# SERPINH1 – Collagen-binding protein in Oryctolagus cuniculus

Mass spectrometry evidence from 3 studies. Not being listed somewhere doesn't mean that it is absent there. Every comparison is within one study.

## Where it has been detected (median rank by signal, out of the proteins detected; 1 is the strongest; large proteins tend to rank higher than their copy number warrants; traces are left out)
liver  #360 of 1100 (1 study)
heart left ventricle  #1100 of 4300 (1 study)
liver (Oryctolagus cuniculus with Rabbit haemorrhagic disease virus)  #630 of 1200 (1 study)

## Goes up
6 weeks after Schistosoma japonicum infection vs before infection, in serum of New Zealand rabbits depleted of albumin and IgG: 3.6x (n=3, technical repeats)